Title: ZEAMMB73_Zm00001d024000, Beta-glucosidase3 in Zea mays

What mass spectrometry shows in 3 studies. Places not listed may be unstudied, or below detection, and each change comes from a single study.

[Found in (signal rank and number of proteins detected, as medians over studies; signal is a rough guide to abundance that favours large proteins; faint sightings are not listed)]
- root — no. 520 of 2200 (1 study)
- root (Zea mays with Herbaspirillum seropedicae) — no. 670 of 1000 (1 study)
- leaf — no. 1100 of 1700 (1 study)

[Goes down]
- Herbaspirillum seropedicae HRC54 inoculation vs uninoculated, in roots of maize seedlings (var. Dekalb 7815) grown in CaCl2 solution: 1.7× (n=3)